**5576472, thioredoxin-disulfide reductase (NADPH), Aedes aegypti**

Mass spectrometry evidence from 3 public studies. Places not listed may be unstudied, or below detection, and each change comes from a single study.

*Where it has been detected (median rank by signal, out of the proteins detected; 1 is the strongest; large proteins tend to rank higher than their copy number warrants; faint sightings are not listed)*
- midgut [#110 of 2900 (1 study)]
- embryo (Aedes aegypti with Wolbachia pipientis) [#100 of 1000 (1 study)]
- testis (Aedes aegypti with Wolbachia pipientis) [#240 of 2400 (1 study)]
- Aag-2 cells [#370 of 1400 (1 study)]
- Aag-2 cells (Aedes aegypti with Chikungunya virus) [#480 of 1300 (1 study)]